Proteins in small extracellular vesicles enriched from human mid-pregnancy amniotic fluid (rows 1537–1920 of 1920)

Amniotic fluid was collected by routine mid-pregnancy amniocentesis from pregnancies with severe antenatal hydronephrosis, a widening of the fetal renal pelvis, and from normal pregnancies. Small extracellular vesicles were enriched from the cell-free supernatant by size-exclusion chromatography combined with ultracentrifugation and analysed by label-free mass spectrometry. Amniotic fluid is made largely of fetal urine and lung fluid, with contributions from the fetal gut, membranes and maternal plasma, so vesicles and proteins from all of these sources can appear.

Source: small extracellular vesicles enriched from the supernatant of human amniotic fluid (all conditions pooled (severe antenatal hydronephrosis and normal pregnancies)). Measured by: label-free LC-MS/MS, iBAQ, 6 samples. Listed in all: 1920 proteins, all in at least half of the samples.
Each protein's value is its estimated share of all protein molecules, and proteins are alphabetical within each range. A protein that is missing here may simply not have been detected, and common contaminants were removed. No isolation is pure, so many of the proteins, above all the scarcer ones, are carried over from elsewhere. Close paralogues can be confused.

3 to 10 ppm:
  Lactosylceramide 4-alpha-galactosyltransferase (A4GALT)
  Alanine--tRNA ligase, cytoplasmic (AARS1)
  Beta-centractin (ACTR1B)
  Adhesion G protein-coupled receptor E5 (ADGRE5)
  Adhesion G-protein coupled receptor F1 (ADGRF1)
  Delta-aminolevulinic acid dehydratase (ALAD)
  Aldehyde dehydrogenase family 16 member A1 (ALDH16A1)
  Acylamino-acid-releasing enzyme (APEH)
  Coatomer subunit delta (ARCN1)
  Rho GTPase-activating protein 17 (ARHGAP17)
  Rho GTPase-activating protein 27 (ARHGAP27)
  ADP-ribosylation factor-like protein 15 (ARL15)
  Beta-arrestin-1 (ARRB1)
  Ecto-ADP-ribosyltransferase 4 (ART4)
  V-type proton ATPase subunit F (ATP6V1F)
  Probable phospholipid-transporting ATPase IIA (ATP9A)
  Basal cell adhesion molecule (BCAM)
  Betaine--homocysteine S-methyltransferase 1 (BHMT)
  Bleomycin hydrolase (BLMH)
  Mitotic checkpoint protein BUB3 (BUB3)
  Complement C4-A (C4A)
  Uncharacterized protein C6orf132 (C6orf132)
  Calcium-binding protein 39-like (CAB39L)
  Chitinase domain-containing protein 1 (CHID1)
  Chondroitin sulfate synthase 2 (CHPF)
  Collagen alpha-1(II) chain (COL2A1)
  Coatomer subunit beta (COPB1)
  Coronin-1A (CORO1A)
  Carboxypeptidase N subunit 2 (CPN2)
  Serine/threonine-protein phosphatase CPPED1 (CPPED1)
  Granulocyte-macrophage colony-stimulating factor receptor subunit alpha (CSF2RA)
  Casein kinase I isoform gamma-1 (CSNK1G1)
  Casein kinase I isoform gamma-3 (CSNK1G3/CSNK1G2)
  Dystroglycan 1 (DAG1)
  Deoxyribose-phosphate aldolase (DERA)
  Protein diaphanous homolog 1 (DIAPH1)
  Dipeptidyl peptidase 2 (DPP7)
  Cytoplasmic dynein 2 heavy chain 1 (DYNC2H1)
  Elongation factor 1-delta (EEF1D)
  EF-hand domain-containing protein D2 (EFHD2)
  Protein EFR3 homolog A (EFR3A)
  Eukaryotic translation initiation factor 2 subunit 1 (EIF2S1)
  Eukaryotic translation initiation factor 3 subunit K (EIF3K)
  Eukaryotic translation initiation factor 3 subunit L (EIF3L)
  Echinoderm microtubule-associated protein-like 2 (EML2)
  Endoplasmic reticulum resident protein 44 (ERP44)
  Electron transfer flavoprotein subunit beta (ETFB)
  Exostosin-2 (EXT2)
  Coagulation factor V (F5)
  Fibulin-5 (FBLN5)
  Peptidyl-prolyl cis-trans isomerase FKBP4 (FKBP4)
  Ketosamine-3-kinase (FN3KRP)
  Protein farnesyltransferase/geranylgeranyltransferase type-1 subunit alpha (FNTA)
  Glucose-6-phosphate 1-dehydrogenase (G6PD)
  Polypeptide N-acetylgalactosaminyltransferase 1 (GALNT1)
  N-acetylgalactosaminyltransferase 7 (GALNT7)
  Guanine deaminase (GDA)
  Glycerol kinase (GK/GK3)
  Guanine nucleotide-binding protein G(z) subunit alpha (GNAZ)
  N-acetylglucosamine-1-phosphotransferase subunit gamma (GNPTG)
  Glypican-1 (GPC1)
  Progranulin (GRN)
  Glutathione S-transferase kappa 1 (GSTK1)
  Maleylacetoacetate isomerase (GSTZ1)
  Trifunctional enzyme subunit alpha, mitochondrial (HADHA)
  Serine protease HTRA4 (HTRA4)
  Hydrocephalus-inducing protein homolog (HYDIN)
  Intraflagellar transport protein 140 homolog (IFT140)
  Intraflagellar transport protein 172 homolog (IFT172)
  Intraflagellar transport protein 56 (IFT56)
  Intraflagellar transport protein 57 homolog (IFT57)
  Intraflagellar transport protein 70A (IFT70A/IFT70B)
  Intraflagellar transport protein 81 homolog (IFT81)
  Importin-7 (IPO7)
  Kell blood group glycoprotein (KEL)
  Lysosome-associated membrane glycoprotein 3 (LAMP3)
  Low-density lipoprotein receptor (LDLR)
  Galectin-related protein (LGALSL)
  Legumain (LGMN)
  Lipase member H (LIPH)
  Lipase member N (LIPN)
  Protein ERGIC-53 (LMAN1)
  Serine/threonine-protein kinase LMTK2 (LMTK2)
  Protein-lysine 6-oxidase (LOX)
  Lipoma-preferred partner (LPP)
  Alpha-mannosidase 2 (MAN2A1)
  Mitogen-activated protein kinase 13 (MAPK13)
  Protein MEMO1 (MEMO1)
  Mitotic interactor and substrate of PLK1 (MISP)
  Mannosyl-oligosaccharide glucosidase (MOGS)
  Myeloperoxidase (MPO)
  Major vault protein (MVP)
  Nucleosome assembly protein 1-like 4 (NAP1L4)
  NAD(P)H-hydrate epimerase (NAXE)
  Cytoplasmic protein NCK2 (NCK2)
  Merlin (NF2)
  Protein Niban 1 (NIBAN1)
  Nicotinamide N-methyltransferase (NNMT)
  NPC intracellular cholesterol transporter 1 (NPC1)
  Vesicle-fusing ATPase (NSF)
  NSFL1 cofactor p47 (NSFL1C)
  Neurotrimin (NTM)
  Osteoclast-stimulating factor 1 (OSTF1)
  Prolyl 4-hydroxylase subunit alpha-2 (P4HA2)
  Bifunctional phosphoribosylaminoimidazole carboxylase/phosphoribosylaminoimidazole succinocarboxamide synthetase (PAICS)
  Phosphoenolpyruvate carboxykinase [GTP], mitochondrial (PCK2)
  Platelet-derived growth factor C (PDGFC)
  Protein disulfide-isomerase A6 (PDIA6)
  E3 ubiquitin-protein ligase pellino homolog 1 (PELI1)
  Pleckstrin homology-like domain family A member 3 (PHLDA3)
  Phosphatidylinositol 4-kinase alpha (PI4KA)
  Phosphatidylinositol transfer protein alpha isoform (PITPNA)
  Phosphatidylinositol transfer protein beta isoform (PITPNB)
  Phospholipase B1, membrane-associated (PLB1)
  Phospholipase D1 (PLD1)
  Plectin (PLEC)
  Inorganic pyrophosphatase (PPA1)
  RelA-associated inhibitor (PPP1R13L)
  Palmitoyl-protein thioesterase 1 (PPT1)
  Peroxiredoxin-4 (PRDX4)
  cAMP-dependent protein kinase catalytic subunit alpha (PRKACA)
  5'-AMP-activated protein kinase subunit gamma-1 (PRKAG1)
  cAMP-dependent protein kinase type I-alpha regulatory subunit (PRKAR1A)
  Ribose-phosphate pyrophosphokinase 1 (PRPS1/PRPS1L1)
  Presenilin-1 (PSEN1)
  Pregnancy-specific beta-1-glycoprotein 1 (PSG1)
  Proteasome subunit beta type-4 (PSMB4)
  26S proteasome regulatory subunit 7 (PSMC2)
  26S proteasome regulatory subunit 8 (PSMC5)
  26S proteasome regulatory subunit 10B (PSMC6)
  26S proteasome non-ATPase regulatory subunit 14 (PSMD14)
  26S proteasome non-ATPase regulatory subunit 3 (PSMD3)
  26S proteasome non-ATPase regulatory subunit 7 (PSMD7)
  Tyrosine-protein phosphatase non-receptor type 23 (PTPN23)
  Receptor-type tyrosine-protein phosphatase H (PTPRH)
  Pentraxin-related protein PTX3 (PTX3)
  Pregnancy zone protein (PZP)
  Queuosine 5'-phosphate N-glycosylase/hydrolase (QNG1)
  Serine hydrolase RBBP9 (RBBP9)
  N-acylglucosamine 2-epimerase (RENBP)
  Rho family-interacting cell polarization regulator 1 (RIPOR1)
  Large ribosomal subunit protein uL30 (RPL7)
  Reticulon-4 (RTN4)
  RuvB-like 1 (RUVBL1)
  Septin-10 (SEPTIN10)
  Serpin B7 (SERPINB7)
  SH3 domain-containing YSC84-like protein 1 (SH3YL1)
  SHC-transforming protein 1 (SHC1)
  Organic cation/carnitine transporter 2 (SLC22A5)
  Solute carrier family 25 member 3 (SLC25A3)
  Solute carrier family 28 member 3 (SLC28A3)
  Spermine synthase (SMS)
  Sorting nexin-2 (SNX2)
  Sortilin (SORT1)
  Spastin (SPAST)
  Spectrin beta chain, non-erythrocytic 1 (SPTBN1)
  Alpha-N-acetylgalactosaminide alpha-2,6-sialyltransferase 1 (ST6GALNAC1)
  Signal transducer and activator of transcription 1-alpha/beta (STAT1)
  Signal transducer and activator of transcription 3 (STAT3)
  Stanniocalcin-1 (STC1)
  Serine/threonine-protein kinase 10 (STK10)
  Tight junction protein 1 (TJP1)
  Tight junction protein 2 (TJP2)
  Talin-1 (TLN1)
  Transmembrane emp24 domain-containing protein 4 (TMED4)
  Voltage-gated monoatomic cation channel TMEM109 (TMEM109)
  Meckelin (TMEM67)
  Transmembrane protease serine 11E (TMPRSS11E)
  Torsin-1B (TOR1B)
  Torsin-3A (TOR3A)
  Cdc42-interacting protein 4 (TRIP10)
  Tetratricopeptide repeat protein 38 (TTC38)
  Protein tweety homolog 1 (TTYH1)
  Thioredoxin-like protein 1 (TXNL1)
  Ubiquitin-associated and SH3 domain-containing protein B (UBASH3B)
  UBX domain-containing protein 1 (UBXN1)
  UBX domain-containing protein 6 (UBXN6)
  Uridine 5'-monophosphate synthase (UMPS)
  Ubiquitin carboxyl-terminal hydrolase 46 (USP46/USP12)
  Vimentin (VIM)
  Pantetheinase (VNN1)
  VPS9 domain-containing protein 1 (VPS9D1)
  WD repeat-containing protein 35 (WDR35)
  Exportin-1 (XPO1)
  Zinc finger FYVE domain-containing protein 21 (ZFYVE21)

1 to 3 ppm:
  L-aminoadipate-semialdehyde dehydrogenase-phosphopantetheinyl transferase (AASDHPPT)
  Bile salt export pump (ABCB11)
  ATP-binding cassette sub-family E member 1 (ABCE1)
  Active breakpoint cluster region-related protein (ABR)
  Aconitate hydratase, mitochondrial (ACO2)
  Long-chain-fatty-acid--CoA ligase 1 (ACSL1)
  Disintegrin and metalloproteinase domain-containing protein 28 (ADAM28)
  ADAMTS-like protein 4 (ADAMTSL4)
  Alpha-adducin (ADD1)
  Gamma-adducin (ADD3)
  Adhesion G protein-coupled receptor F5 (ADGRF5)
  Adenylosuccinate synthetase isozyme 2 (ADSS2)
  Afadin (AFDN)
  Aldo-keto reductase family 1 member B10 (AKR1B10)
  CD166 antigen (ALCAM)
  Protein amnionless (AMN)
  Rabankyrin-5 (ANKFY1)
  Anoctamin-1 (ANO1)
  AP-1 complex subunit gamma-1 (AP1G1)
  DCC-interacting protein 13-alpha (APPL1)
  Argininosuccinate lyase (ASL)
  V-type proton ATPase 116 kDa subunit a 1 (ATP6V0A1)
  N-acetyllactosaminide beta-1,3-N-acetylglucosaminyltransferase 2 (B3GNT2)
  BBSome complex member BBS1 (BBS1)
  Bone morphogenetic protein 3 (BMP3)
  eIF5-mimic protein 2 (BZW1)
  Cadherin EGF LAG seven-pass G-type receptor 2 (CELSR2)
  Centromere protein C (CENPC)
  Cholesteryl ester transfer protein (CETP)
  Chondroitin sulfate synthase 3 (CHSY3)
  Clusterin-associated protein 1 (CLUAP1)
  Beta-Ala-His dipeptidase (CNDP1)
  Metal transporter CNNM3 (CNNM3)
  Coatomer subunit gamma-1 (COPG1)
  COP9 signalosome complex subunit 5 (COPS5)
  Coronin-7 (CORO7)
  Probable carboxypeptidase X1 (CPXM1)
  Complement receptor type 1 (CR1)
  Cullin-1 (CUL1)
  Disheveled-associated activator of morphogenesis 1 (DAAM1)
  DNA damage-binding protein 1 (DDB1)
  Disco-interacting protein 2 homolog C (DIP2C)
  Aspartyl aminopeptidase (DNPEP)
  Dedicator of cytokinesis protein 9 (DOCK9)
  Dipeptidyl peptidase 3 (DPP3)
  Cytoplasmic dynein 1 light intermediate chain 1 (DYNC1LI1)
  Early endosome antigen 1 (EEA1)
  Bifunctional glutamate/proline--tRNA ligase (EPRS1)
  Endoplasmic reticulum aminopeptidase 1 (ERAP1)
  Receptor tyrosine-protein kinase erbB-2 (ERBB2)
  ERO1-like protein alpha (ERO1A)
  Exocyst complex component 2 (EXOC2)
  Exocyst complex component 4 (EXOC4)
  Exocyst complex component 5 (EXOC5)
  Exocyst complex component 7 (EXOC7)
  Coagulation factor VII (F7)
  Fas-binding factor 1 (FBF1)
  Fermitin family homolog 2 (FERMT2)
  Glycine--tRNA ligase (GARS1)
  Guanylate-binding protein 6 (GBP6)
  GDP-mannose 4,6 dehydratase (GMDS)
  Glucosamine-6-phosphate deaminase 1 (GNPDA1)
  Glypican-3 (GPC3)
  Protein HEG homolog 1 (HEG1)
  Homer protein homolog 1 (HOMER1)
  Hyccin (HYCC1)
  Hypoxia up-regulated protein 1 (HYOU1)
  Isoleucine--tRNA ligase, cytoplasmic (IARS1)
  Intraflagellar transport protein 122 homolog (IFT122)
  Intraflagellar transport protein 80 homolog (IFT80)
  Intraflagellar transport protein 88 homolog (IFT88)
  Immunoglobulin-like domain-containing receptor 1 (ILDR1)
  Scaffold protein ILK (ILK)
  Integrin beta-2 (ITGB2)
  Inter-alpha-trypsin inhibitor heavy chain H3 (ITIH3)
  Kalirin (KALRN)
  Protein KHNYN (KHNYN)
  Kinesin-like protein KIF3A (KIF3A)
  Kin of IRRE-like protein 1 (KIRREL1)
  Krev interaction trapped protein 1 (KRIT1)
  Kynurenine--oxoglutarate transaminase 3 (KYAT3)
  Galectin-8 (LGALS8)
  LIM domain only protein 7 (LMO7)
  Leucyl-cystinyl aminopeptidase (LNPEP)
  Lysyl oxidase homolog 2 (LOXL2)
  Low-density lipoprotein receptor-related protein 2 (LRP2)
  Leucine-rich repeat-containing protein 15 (LRRC15)
  Lymphocyte antigen 75 (LY75)
  Core histone macro-H2A.2 (MACROH2A2)
  S-adenosylmethionine synthase isoform type-2 (MAT2A)
  Membrane-bound transcription factor site-1 protease (MBTPS1)
  Hepatocyte growth factor receptor (MET)
  Alpha-1,6-mannosyl-glycoprotein 2-beta-N-acetylglucosaminyltransferase (MGAT2)
  [F-actin]-monooxygenase MICAL1 (MICAL1)
  [F-actin]-monooxygenase MICAL2 (MICAL2)
  Misshapen-like kinase 1 (MINK1)
  Protein MON2 homolog (MON2)
  Mannose-6-phosphate isomerase (MPI)
  Myotubularin (MTM1)
  Mevalonate kinase (MVK)
  MYG1 exonuclease (MYG1)
  Myosin-10 (MYH10)
  Myosin light chain kinase, smooth muscle (MYLK)
  Unconventional myosin-Vb (MYO5B)
  NADH dehydrogenase [ubiquinone] 1 alpha subcomplex subunit 6 (NDUFA6)
  Adaptin ear-binding coat-associated protein 2 (NECAP2)
  Nectin-4 (NECTIN4)
  NHS-like protein 3 (NHSL3)
  Neuropilin-1 (NRP1)
  Nucleobindin-1 (NUCB1)
  Nuclear migration protein nudC (NUDC)
  Polyadenylate-binding protein 1 (PABPC1)
  Alpha-parvin (PARVA)
  Protocadherin-12 (PCDH12)
  Proprotein convertase subtilisin/kexin type 6 (PCSK6)
  PDZ and LIM domain protein 4 (PDLIM4)
  Phosphopentomutase (PGM2)
  Phosphatase and actin regulator 4 (PHACTR4)
  Phosphatidylinositol 3-kinase regulatory subunit alpha (PIK3R1)
  Plakophilin-1 (PKP1)
  Pleckstrin homology domain-containing family A member 1 (PLEKHA1)
  Plexin-B2 (PLXNB2)
  Phosphomannomutase 2 (PMM2)
  Protein POF1B (POF1B)
  Protein regulator of cytokinesis 1 (PRC1)
  Prolyl endopeptidase (PREP)
  Protein kinase C zeta type (PRKCZ)
  26S proteasome non-ATPase regulatory subunit 5 (PSMD5)
  26S proteasome non-ATPase regulatory subunit 6 (PSMD6)
  N-acetyltaurine hydrolase (PTER)
  Tyrosine-protein phosphatase non-receptor type 11 (PTPN11)
  Receptor-type tyrosine-protein phosphatase F (PTPRF)
  Transcriptional activator protein Pur-alpha (PURA)
  Glutamine--tRNA ligase (QARS1)
  Scinderin (SCIN)
  Protein transport protein Sec31A (SEC31A)
  Septin-8 (SEPTIN8)
  Splicing factor, proline- and glutamine-rich (SFPQ)
  Sphingosine-1-phosphate lyase 1 (SGPL1)
  SH3 and multiple ankyrin repeat domains protein 2 (SHANK2)
  Serine hydroxymethyltransferase, cytosolic (SHMT1)
  Paired amphipathic helix protein Sin3a (SIN3A)
  Long-chain fatty acid transport protein 2 (SLC27A2)
  Slit homolog 2 protein (SLIT2)
  Sphingomyelin phosphodiesterase (SMPD1)
  Small nuclear ribonucleoprotein-associated protein N (SNRPN/SNRPB)
  SPARC-like protein 1 (SPARCL1)
  Serine protease inhibitor Kazal-type 5 (SPINK5)
  Signal peptide peptidase-like 2B (SPPL2B)
  Spermidine synthase (SRM)
  CMP-N-acetylneuraminate-poly-alpha-2,8-sialyltransferase (ST8SIA4/ST8SIA2)
  STE20/SPS1-related proline-alanine-rich protein kinase (STK39)
  Syntaxin-11 (STX11)
  Surfeit locus protein 4 (SURF4)
  Threonine--tRNA ligase 1, cytoplasmic (TARS1)
  Tubulin-folding cofactor B (TBCB)
  Transportin-1 (TNPO1)
  Tripartite motif-containing protein 16 (TRIM16/TRIM16L)
  Tetratricopeptide repeat protein 7A (TTC7A)
  Uveal autoantigen with coiled-coil domains and ankyrin repeats (UACA)
  Ubiquitin-like modifier-activating enzyme 6 (UBA6)
  Protein unc-13 homolog D (UNC13D)
  UDP-glucuronic acid decarboxylase 1 (UXS1)
  Actin nucleation-promoting factor WASL (WASL)
  WD repeat-containing protein 19 (WDR19)
  X-ray repair cross-complementing protein 5 (XRCC5)
  X-ray repair cross-complementing protein 6 (XRCC6)
  Zinc finger protein 185 (ZNF185)

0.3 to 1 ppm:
  Glycogen debranching enzyme (AGL)
  Protein argonaute-1 (AGO1/AGO2/AGO3/…)
  BBSome complex member BBS7 (BBS7)
  F-actin-uncapping protein LRRC16A (CARMIL1)
  ATP-dependent RNA helicase A (DHX9)
  Dystonin (DST)
  Prolyl endopeptidase FAP (FAP)
  Phenylalanine--tRNA ligase beta subunit (FARSB)
  FRAS1-related extracellular matrix protein 1 (FREM1)
  1,4-alpha-glucan-branching enzyme (GBE1)
  Glutamate--cysteine ligase catalytic subunit (GCLC)
  Heat shock protein 105 kDa (HSPH1)
  Cation-independent mannose-6-phosphate receptor (IGF2R)
  Phosphatidylinositol polyphosphate 5-phosphatase type IV (INPP5E)
  Integrin alpha-6 (ITGA6)
  Kelch-like ECH-associated protein 1 (KEAP1)
  LIM domain and actin-binding protein 1 (LIMA1)
  Prelamin-A/C (LMNA)
  Unconventional myosin-Vc (MYO5C)
  Neurogenic locus notch homolog protein 3 (NOTCH3)
  1-phosphatidylinositol 4,5-bisphosphate phosphodiesterase delta-3 (PLCD3)
  Rho-associated protein kinase 1 (ROCK1)
  Rho-associated protein kinase 2 (ROCK2)
  Thrombospondin-2 (THBS2)
  Tight junction protein ZO-3 (TJP3)
  Tensin-2 (TNS2/TNS3/TNS1)
  Tripeptidyl-peptidase 2 (TPP2)
  General vesicular transport factor p115 (USO1)
  Ubiquitin carboxyl-terminal hydrolase 54 (USP54)

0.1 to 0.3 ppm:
  Protein AHNAK2 (AHNAK2)

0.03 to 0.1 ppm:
  Titin (TTN)